24,25-Epoxycholesterol

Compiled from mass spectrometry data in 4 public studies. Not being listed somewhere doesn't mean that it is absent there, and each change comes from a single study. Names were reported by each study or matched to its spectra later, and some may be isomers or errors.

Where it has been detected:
- blood plasma (Homo sapiens) | 2 studies
- liver (Homo sapiens) | 1 study
- RAW264.7 cells (Mus musculus) | 1 study

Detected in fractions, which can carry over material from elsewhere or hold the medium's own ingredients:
- RAW264.7 cells, dense microsomes (Mus musculus) | 1 study
- RAW264.7 cells, mitochondria (Mus musculus) | 1 study
- RAW264.7 cells, nucleus (Mus musculus) | 1 study
- RAW264.7 cells, plasma membrane (Mus musculus) | 1 study

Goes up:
- Ldlr knockout vs wild type, both on high cholesterol/high fat diet — thioglycollate-elicited peritoneal macrophages of male mice — 4.5× (n=9)

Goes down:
- chronic fatigue syndrome vs healthy control — blood plasma of adult men — 1.7× (n=18)
- high cholesterol/high fat diet vs normal diet, both wild type — thioglycollate-elicited peritoneal macrophages of male mice — 2.8× (n=9)